## Haloferax volcanii aspartyl/glutamyl-tRNA(Asn/Gln) amidotransferase subunit A (gatA)

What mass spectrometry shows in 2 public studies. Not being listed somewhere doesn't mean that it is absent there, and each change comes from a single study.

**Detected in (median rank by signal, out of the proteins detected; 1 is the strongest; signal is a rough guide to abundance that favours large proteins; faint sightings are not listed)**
cultured cells: #240 of 2200 (1 study)

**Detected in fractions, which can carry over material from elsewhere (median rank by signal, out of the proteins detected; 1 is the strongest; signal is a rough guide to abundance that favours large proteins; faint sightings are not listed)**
cultured cells, soluble fraction: #240 of 2200 (1 study)
cultured cells, membranes: #410 of 2200 (1 study)